UDP-glycosyltransferase 74B1 (UGT74B1) in Arabidopsis thaliana

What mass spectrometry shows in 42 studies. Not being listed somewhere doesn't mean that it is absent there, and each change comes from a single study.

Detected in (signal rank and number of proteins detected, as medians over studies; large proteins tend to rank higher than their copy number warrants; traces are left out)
- root: rank 1000 of 5700 (6 studies, 630 to 1700)
- shoot: rank 1000 of 4400 (5 studies, 780 to 1700)
- rosette: rank 1100 of 3800 (3 studies, 860 to 1300)
- whole plant: rank 1400 of 4600 (5 studies, 470 to 5300)
- leaf: rank 1100 of 2700 (10 studies, middle half 1000 to 1300)
- seedling: rank 1600 of 4800 (12 studies, middle half 1100 to 2400)
- leaf epidermis: rank 1500 of 3700 (1 study)
- leaf epidermis (Arabidopsis thaliana with Fusarium graminearum): rank 1600 of 3600 (1 study)
- seed: rank 3200 of 7800 (1 study)
- cell suspension culture: rank 2900 of 4800 (1 study)

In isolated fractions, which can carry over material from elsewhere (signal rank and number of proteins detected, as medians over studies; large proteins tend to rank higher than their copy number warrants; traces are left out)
- cell suspension culture, soluble fraction: rank 1500 of 6000 (1 study)

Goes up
- jasmonic acid vs control medium [chromatin-enriched fraction of 5-day-old etiolated Arabidopsis thaliana al6 mutant seedling shoots]: quantified only in al6 JA (n=3)
- 48 h white light vs 0 h (etiolated) [whole seedlings of Arabidopsis thaliana Col-0 grown 3 days in the dark]: 1.6-fold (n=3)
- 72 h white light vs 0 h (etiolated) [whole seedlings of Arabidopsis thaliana Col-0 grown 3 days in the dark]: 1.5-fold (n=3)
- flg22 (16 h) vs untreated [10-day-old Arabidopsis thaliana Col-0 seedlings grown in liquid culture]: 1.8-fold (n=3)
- nitrogen starvation vs control with nitrogen [Arabidopsis thaliana Col-0 plants]: 1.8-fold (n=4)
- nitrogen starvation vs control with nitrogen, in atg5 knockout [Arabidopsis thaliana plants]: 1.6-fold (n=4)
- nitrogen starvation vs control with nitrogen, in atg7 knockout [Arabidopsis thaliana plants]: 1.6-fold (n=4)
- nitrogen starvation vs control with nitrogen, in atg8 nine-gene mutant [Arabidopsis thaliana plants]: 1.7-fold (n=4)

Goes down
- pNHP1 line vs wild type [leaves of 28-day-old Arabidopsis thaliana plants]: 1.5-fold (n=3)
- pNHP2 line vs wild type [leaves of 28-day-old Arabidopsis thaliana plants]: 1.9-fold (n=3)